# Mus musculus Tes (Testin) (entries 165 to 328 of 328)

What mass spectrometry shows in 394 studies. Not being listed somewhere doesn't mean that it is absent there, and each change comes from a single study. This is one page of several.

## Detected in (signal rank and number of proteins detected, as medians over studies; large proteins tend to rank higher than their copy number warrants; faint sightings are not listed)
- kidney tubules  rank 2700 of 6100 (2 studies, 2600 to 2700)
- jejunum  rank 2600 of 5400 (3 studies, 1000 to 3500)
- circle of Willis  rank 2300 of 4000 (1 study)
- kidney  rank 2800 of 5900 (15 studies, middle half 2500 to 3300)
- primary neurons  rank 3500 of 9200 (1 study)
- primary hepatocytes  rank 2600 of 4900 (2 studies, 2100 to 3100)
- lung tumor  rank 2600 of 5000 (2 studies, 2300 to 3000)
- visceral adipose tissue  rank 3000 of 6300 (2 studies, 2300 to 3700)
- subcutaneous adipose tissue  rank 3000 of 6200 (2 studies, 2000 to 4000)
- osteoclasts  rank 2200 of 3400 (1 study)
- hematopoietic progenitor cells  rank 3100 of 6600 (1 study)
- microglia  rank 3100 of 6300 (7 studies, 2400 to 5000)
- epididymal white adipose tissue  rank 2900 of 5500 (4 studies, 2000 to 5000)
- bone marrow inflammatory monocytes  rank 3200 of 6700 (1 study)
- MH22a cells  rank 3200 of 6300 (1 study)
- forebrain  rank 3500 of 7600 (1 study)
- cortico-hippocampal neurons  rank 2600 of 3800 (1 study)
- bone marrow pro/pre-B cells  rank 2700 of 4200 (1 study)
- bone marrow monocytes  rank 2700 of 4100 (1 study)
- NSC-34 cells  rank 3500 of 6300 (1 study)
- bone marrow  rank 3500 of 6200 (3 studies, 1100 to 3800)
- embryonic cerebral cortex  rank 3400 of 5300 (1 study)
- brown adipose tissue  rank 3800 of 6600 (2 studies, 3100 to 4600)
- heart  rank 3700 of 6000 (2 studies, 2700 to 4700)
- liver sinusoidal endothelial cells  rank 3900 of 6500 (1 study)
- liver  rank 4000 of 7000 (10 studies, middle half 3800 to 4500)
- femur  rank 3800 of 6200 (1 study)
- spermatogonia  rank 4200 of 7300 (1 study)
- diaphragm  rank 3800 of 6100 (1 study)
- retina  rank 4300 of 7500 (2 studies, 4200 to 4400)
- brain endothelial cells  rank 3700 of 5500 (3 studies, 1200 to 3700)
- forearm bone  rank 4000 of 6400 (1 study)
- pelvis  rank 3900 of 6100 (1 study)
- gonadal adipose tissue  rank 4100 of 6400 (1 study)
- spermatocytes  rank 4300 of 7000 (1 study)
- neuroblastoma tumor  rank 4700 of 8200 (2 studies, 2400 to 7000)
- embryonic stem cells  rank 3900 of 5600 (11 studies, middle half 2900 to 4500)
- cerebral cortex  rank 4600 of 6800 (1 study)
- striatum  rank 5600 of 8800 (1 study)
- brain  rank 5900 of 9400 (3 studies, 4300 to 6500)

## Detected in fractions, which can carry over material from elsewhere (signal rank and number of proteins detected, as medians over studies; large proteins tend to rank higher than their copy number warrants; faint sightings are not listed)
- MH-S cells, extracellular vesicles  rank 460 of 4300 (1 study)
- iKras PDAC cells, RNA-bound proteins (OOPS interface)  rank 350 of 2200 (1 study)
- 4T1 cells, extracellular vesicles  rank 270 of 1100 (1 study)
- iKras PDAC cells, OOPS organic phase  rank 430 of 2600 (1 study)
- MC38 cells, culture medium  rank 360 of 1800 (1 study)
- RAW264.7 cells, phagosomes  rank 560 of 2800 (1 study)
- C2C12 cells, cytoplasm  rank 880 of 6900 (1 study)
- 9091 pancreatic cancer cells, culture medium  rank 600 of 2700 (1 study)
- urinary bladder, integral membranes  rank 510 of 1800 (1 study)
- T-cell blasts, T-cell immunological synaptosomes  rank 770 of 3300 (1 study)
- T-cell blasts, exosomes  rank 770 of 3100 (1 study)
- pancreatic cancer cells, culture medium  rank 750 of 2800 (1 study)
- dermal microvascular endothelial cells, extracellular vesicles  rank 880 of 3300 (1 study)
- hepatic stellate cells, cytosol  rank 900 of 3100 (1 study)
- embryonic fibroblasts, membranes  rank 980 of 3700 (1 study)
- small intestinal epithelial cells, cytosol  rank 1100 of 4900 (1 study)
- E0771 LM2 cells, plasma membrane  rank 960 of 3300 (1 study)
- mesothelial cells, cytosol  rank 1200 of 4200 (1 study)
- lung, nuclear extract  rank 1800 of 7400 (1 study)
- brain microvessels, microvascular fragments  rank 2000 of 9100 (1 study)
- kidney, nuclear extract  rank 1900 of 7200 (1 study)
- bone marrow, cytoplasm  rank 2100 of 7300 (1 study)

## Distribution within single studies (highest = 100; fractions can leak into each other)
- mesangial cells 100, glomerular endothelial cells 4, podocytes 4
- kidney 100, liver 33, brain 29
- spleen 100, thymus 72
- blastocyst 100, morula 28, 8-cell embryo 21, late 2-cell embryo 15, down to MII oocytes 11
- BV-2 cells 100, cultured microglia 65, microglia 24
- kidney 100, brain 55, liver 51
- stomach 100, large intestine 89, small intestine 62, lung 36, down to subcutaneous white adipose tissue 16
- paw skin 100, sciatic nerve 10
- fractions of neural stem cells: cytosol 100, whole 61, nucleus 19
- fractions of 4T1 cells: small extracellular vesicles 100, large extracellular vesicles 90, 2800 g pellet 60, blebbisomes 41, down to motile vesicles 17

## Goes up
- activated vs naive, in primary B cells from mouse lymph nodes: 2x (n=3)
- LPS and IL-4 (24 h) vs naive, in CD19+ B cells sorted from lymph nodes of adult C57BL/6 mice: 1.9x (n=3)
- anti-CD40 + IL-4 (40 h) vs naive, in B cells purified from lymph nodes of adult C57BL/6 mice: 1.9x (n=3)
- anti-IgM + anti-CD40 + IL-4 (40 h) vs naive, in B cells purified from lymph nodes of adult C57BL/6 mice: 1.7x (n=3)
- anti-IgM + IL-4 (40 h) vs naive, in B cells purified from lymph nodes of adult C57BL/6 mice: 1.6x (n=3)
- blastocyst vs full-grown oocyte, in blastocysts from C57BL/6J female x PWK/PhJ male mice, cultured in vitro from 8-cell embryos vs full-grown oocytes of C57BL/6J female mice: quantified only in Blastocyst (n=2)
- high-fat diet vs normal chow diet, in interscapular brown adipose tissue of mice: 1.4x (n=4)
- Cct8 knockout vs wild type, resting, in naive CD4 T cells sorted from lymph nodes of mice: 1.6x (n=3)
- spared nerve injury vs sham, 10 days after surgery, in L3-5 dorsal root ganglia of 4-week-old male mice: 1.6x (n=6)
- spared nerve injury vs sham, 10 days after surgery, in L3-5 dorsal root ganglia of 12-week-old female mice: 1.5x (n=6)
- spared nerve injury vs sham, 10 days after surgery, in L3-5 dorsal root ganglia of 12-week-old male mice: 1.5x (n=6)
- 8 weeks high-fat diet vs 8 weeks regular chow, in epididymal visceral white adipose tissue of mice: 2.6x (n=5)
- 96 h vs 0 h, in mouse embryonic stem cell-derived gastruloids: 2.8x (n=3)
- 120 h vs 0 h, in mouse embryonic stem cell-derived gastruloids: 1.5x (n=3)
- LPS (24 h) vs untreated, in wild type cells, in immortalized adult-derived mouse microglial (IMG) cells: 1.6x (n=3)
- LPS (24 h) vs untreated, in Kdm5b knockout cells, in immortalized adult-derived mouse microglial (IMG) cells: 1.8x (n=3)
- Pam3CSK4 (100 ng/mL, 6 h) vs untreated, in immortalized bone-marrow-derived macrophages from mice: 1.8x (n=3)
- transfected Kdo2-lipid A (1 ng/mL, 24 h) vs untreated, in immortalized bone-marrow-derived macrophages from mice: 1.5x (n=3)
- Pam3CSK4 priming then transfected Kdo2-lipid A vs untreated, in immortalized bone-marrow-derived macrophages from mice: 1.6x (n=3)
- CCl4 vs olive oil control, in liver of male C57BL/6 mice: 2x (n=3)
- hepatocyte Tsc1 knockout vs wild type, in livers of adult female mice after 24 h fasting: 1.5x (n=4)
- hepatocyte Tsc1 knockout with RagA GTP vs wild type, in livers of adult female mice after 24 h fasting: 3x (n=4)
- liver-specific Lonp1 knockout vs wild type, in liver of mice: 3.6x (n=3)
- hepatocyte-specific Atg7 knockout vs control, in cytoplasmic fraction of livers from 3-month-old C57BL/6 mice: 10x
- hepatocyte Atg7 knockout with p62 S351A vs control, in cytoplasmic fraction of livers from 3-month-old C57BL/6 mice: 4.7x
- Neisseria OMVs (50 µg/mL, 24 h) vs PBS, in mouse macrophages in culture: 2x (n=3)
- IgE and IL-33 vs untreated, in cultured primary mouse mast cells: 1.7x (n=4)
- tirapazamine-resistant subline (kept in 5 µM tirapazamine) vs parental line, in mouse MH22a hepatoma cells: 1.7x (n=3)
- lean-mouse adipocyte EVs (ultracentrifugation) vs vehicle, in SILAC heavy-labelled mouse MIN6 insulinoma cells: 1.5x (n=4)
- monocytic MDSC vs TAM, in purified monocytic myeloid-derived suppressor cells differentiated ex vivo from bone marrow of C57BL/6 mice vs ex vivo differentiated bone marrow-derived myeloid cells of C57BL/6 mice cultured in B16F0-MCSF conditioned medium: 2.8x (n=3)
- valinomycin vs vehicle, in mouse NIH-3T3 fibroblasts: 1.9x (n=3)
- Erk1 R84H vs wild-type Erk1, day 1, in NIH3T3 mouse fibroblast stable clones expressing human Erk1: 2.2x (n=3)
- Erk1 R84S vs wild-type Erk1, day 3, in NIH3T3 mouse fibroblast stable clones expressing human Erk1: 2x (n=3)
- Erk1 R84H vs wild-type Erk1, day 3, in NIH3T3 mouse fibroblast stable clones expressing human Erk1: 2.2x (n=3)
- 24 h 2D culture of primary hepatocytes vs whole liver, in primary hepatocytes isolated from liver of adult male C57BL/6NTac mice and 2D-cultured vs liver of adult male C57BL/6NTac mice: quantified only in Cultured 24 h (n=8)
- Pkp2 conditional knockout vs control, in right ventricle of mice: 1.4x (n=5)
- round spermatids vs late diplotene spermatocytes, in sorted male germ cells from mouse testis: 2.4x (n=3)
- spared nerve injury vs sham surgery, 14 days after, in sciatic nerve of 4-week-old female mice: 1.7x (n=5)
- spared nerve injury vs sham surgery, 7 days after, in sciatic nerve of 4-week-old male mice: 1.8x (n=6)
- spared nerve injury vs sham surgery, 14 days after, in sciatic nerve of 4-week-old male mice: 2x (n=6)
- imiquimod with vehicle gel vs vehicle gel only, in back skin of adult mice: 1.8x (n=6)
- 4 weeks vs 1 week of age, in spleen of C57BL/6J mice: 2.4x (n=10)
- Stat3 S727 mutant vs wild type, in in vitro differentiated Th17 T cells from mouse: 1.8x (n=4)

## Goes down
- high-fat diet vs normal chow diet, in aorta arch of adult male Ldlr-/- mice: 1.9x (n=5)
- angiotensin II infusion vs saline, in aorta segments of adult male Apoe-/- mice: 2x (n=48)
- angiotensin II infusion vs saline, in aorta segments of adult male Ldlr-/- mice: 2.2x (n=48)
- high-fat diet vs regular chow diet, 6 months, in aorta of Ldlr-deficient mice: 2.7x (n=4)
- LmnaG609G/G609G progeria (Mmp13+/+) vs wild type, in aortic arch of 10-week-old mice (formalin-fixed, paraffin-embedded): 1.7x (n=5)
- Zbed6 knockout vs wild type, in C2C12 mouse myoblast cells: 1.7x
- DSS colitis day 10 vs healthy, in decellularized extracellular matrix of colon from mice: 2.2x (n=5)
- DSS colitis day 38 vs healthy, in decellularized extracellular matrix of colon from mice: 1.8x (n=5)
- wild-type C. rodentium-attached cells (6 dpi) vs uninfected, in EpCAM+ colonic epithelial cells sorted from distal colon of C57BL/6 mice: 2.4x (n=3)
- CRM12 C. rodentium-attached cells (6 dpi) vs uninfected, in EpCAM+ colonic epithelial cells sorted from distal colon of C57BL/6 mice: 2.1x (n=3)
- oxaliplatin (50 uM, 48 h) vs vehicle, in cultured dorsal root ganglion explants of adult wild-type mice: 1.7x (n=4)
- CYLD-deficient vs wild-type, day 4 of reprogramming, in mouse embryonic fibroblasts and early iPSC colonies during reprogramming with Yamanaka factors: 2.7x (n=3)
- day 3 vs day 0 of reprogramming, wild-type, in mouse embryonic fibroblasts and early iPSC colonies during reprogramming with Yamanaka factors: 2.1x (n=3)
- serum/LIF steady state vs 2iL ground state, in mouse E14Tg2a embryonic stem cells: 3.4x (n=3)
- epiblast-like stem cells (72 h) vs 2iL ground state, in mouse E14Tg2a embryonic stem cells: 8x (n=3)
- 2iL to serum/LIF for 3 days vs 2iL, in mouse E14Tg2a embryonic stem cells: 5.1x (n=3)
- 2iL to serum/LIF for 7 days vs 2iL, in mouse E14Tg2a embryonic stem cells: 3.1x (n=3); this study has 4 more such comparisons
- wild-type Citrobacter rodentium infection vs uninfected, in intestinal epithelial cells isolated from the colon of mice: 1.6x (n=2)
- 4 weeks vs 1 week of age, in kidney of C57BL/6J mice: 1.9x (n=10)
- NPLC0393 vs no NPLC0393, both with CCl4, in liver of male C57BL/6 mice: 1.8x (n=3)
- 4 weeks vs 1 week of age, in liver of C57BL/6J mice: quantified only in 1 week (n=10)
- p62 T352A knock-in vs p62 wild type, both with hepatocyte Atg7 knockout, in cytoplasmic fraction of livers from 3-month-old C57BL/6 mice: 9.1x
- activated (CD11a-positive) vs control (CD11a-negative) CD4+ T cells, in wild-type mice, in flow-sorted splenic CD4+ T cells from Plasmodium chabaudi-infected mice at day 6 of infection: 1.7x (n=3)
- activated (CD11a-positive) vs control (CD11a-negative) CD4+ T cells, in P2rx7 knockout mice, in flow-sorted splenic CD4+ T cells from Plasmodium chabaudi-infected mice at day 6 of infection: 1.6x (n=3)
- cold (5 °C) vs thermoneutral (30 °C), 3 weeks, in subcutaneous white adipose tissue of male C57BL/6J mice: 1.9x (n=5)
- Mov10l1 conditional knockout vs littermate control, in testes of adult mice: 2.9x (n=5)

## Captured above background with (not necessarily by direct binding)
- ATG7(2) pull-down vs empty vector pull-down, in anti-FLAG pull-downs from Atg7 knockout mouse embryonic fibroblasts: 2.4x (n=3)

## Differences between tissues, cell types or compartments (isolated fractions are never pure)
- MoVes vs small EVs, in extracellular vesicles from mouse 4T1 breast cancer cells: 5x lower (n=3)
- MoVes vs large EVs, in extracellular vesicles from mouse 4T1 breast cancer cells: 5.9x lower (n=3)
- cTECs vs mTECs, in Mus musculus: 1.3x lower (n=3)
- RFP-positive vs reporter-negative cells, in FACS-sorted cells from mouse embryonic stem cell-derived gastruloids: 2.3x higher (n=3)
- kidney vs brain, in Mus musculus: 3.4x higher (n=2)
- kidney vs brain, in Mus musculus: 1.8x higher (n=2)
- kidney vs liver, ZT4, in Mus musculus nuclear extract: 16x higher (n=3)
- kidney vs liver, ZT7, in Mus musculus nuclear extract: 11x higher (n=3)
- kidney vs liver, ZT10, in Mus musculus nuclear extract: 9x higher (n=3)
- lung vs liver, ZT7, in Mus musculus nuclear extract: 12x higher (n=3)
- lung vs liver, ZT10, in Mus musculus nuclear extract: 11x higher (n=3)
- mesangial cells vs endothelial cells, in Mus musculus: 18x higher (n=5)
- nucleus vs whole cell input, in mouse neural stem cells: 3.3x lower (n=4)
- nucleus vs cytosol, in mouse neural stem cells: 5.4x lower (n=4)
- preCFU-E vs preMegE, both wild type, in Mus musculus: 5.7x lower (n=3)
- TIS vs parental cell lysate, in Mus musculus T-cell blasts: 2.8x higher (n=3)
- exosomes vs parental cell lysate, in Mus musculus T-cell blasts: 4x higher (n=3)
- TIS vs parental cell lysate, in Mus musculus T-cell blasts: 6.1x higher (n=3)
- thymus vs spleen, in Mus musculus: 1.6x lower (n=3)

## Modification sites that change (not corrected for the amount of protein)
- Y236 phosphotyrosine (P47226): Fgfr2 lacking exon 18 vs full-length Fgfr2, in mouse NMuMG mammary epithelial cells stably expressing the indicated construct: 2.7x higher (n=3)
- Y342 phosphotyrosine (P47226): Fgfr2 lacking exon 18 vs full-length Fgfr2, in mouse NMuMG mammary epithelial cells stably expressing the indicated construct: 2.8x higher (n=3)
- Y77 phosphotyrosine (P47226): Fgfr2 lacking exon 18 vs full-length Fgfr2, in mouse NMuMG mammary epithelial cells stably expressing the indicated construct: 2x higher (n=3)